# FABP3 – Fatty acid-binding protein, heart in Equus caballus [A0A3Q2H5D6]

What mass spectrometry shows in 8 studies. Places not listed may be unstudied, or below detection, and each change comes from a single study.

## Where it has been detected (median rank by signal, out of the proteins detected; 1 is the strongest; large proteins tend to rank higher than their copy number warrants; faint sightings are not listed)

* yolk sac fluid [no. 41 of 660 (1 study)]
* right ventricle [no. 110 of 4600 (1 study)]
* left ventricle [no. 120 of 3600 (2 studies, 92 to 140)]
* left atrium [no. 110 of 3100 (3 studies, 58 to 220)]
* right atrium [no. 210 of 3900 (2 studies, 200 to 220)]
* superficial digital flexor tendon [no. 590 of 4600 (1 study)]
* endometrium [no. 400 of 2000 (1 study)]
* deep digital flexor tendon [no. 600 of 3900 (1 study)]
* common digital extensor tendon [no. 780 of 3800 (1 study)]
* articular cartilage [no. 850 of 3000 (1 study)]
* myofibroblasts [no. 1800 of 3200 (1 study)]